== LOC105667212 – Nascent polypeptide-associated complex subunit beta, Zea mays [B4FIE5] ==

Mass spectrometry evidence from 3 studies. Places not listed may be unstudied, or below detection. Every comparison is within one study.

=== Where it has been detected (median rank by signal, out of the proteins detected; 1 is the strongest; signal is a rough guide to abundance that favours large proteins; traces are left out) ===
- root; rank 890 of 5200 (1 study)
- leaf (Zea mays with Bipolaris maydis); rank 350 of 680 (1 study)

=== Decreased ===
- RuBisCO-depleted leaf extracts of maize inbred B73; drought (10 days) vs well-watered, in inbred B73: 4.6× (n=3)